Escherichia coli D-xylonate dehydratase YjhG (yjhG)

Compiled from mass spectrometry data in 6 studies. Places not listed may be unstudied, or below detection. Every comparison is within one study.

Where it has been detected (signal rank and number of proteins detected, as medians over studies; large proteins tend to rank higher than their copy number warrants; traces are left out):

- cultured cells — #1500 of 2400 (4 studies, 860 to 1700)

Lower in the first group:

- sdsR deletion vs wild type — Escherichia coli K-12 MG1655 cells grown in Gutnick minimal medium and nitrogen-starved for 24 h — 1.3x (n=3)
- lon E240K suppressor vs rnpA49 parent, both at 30 C — Escherichia coli K-12 MG1655 cultures — 1.6x (n=2)
- lon E240K suppressor vs rnpA49 parent, both at 40 C — Escherichia coli K-12 MG1655 cultures — 1.5x (n=2)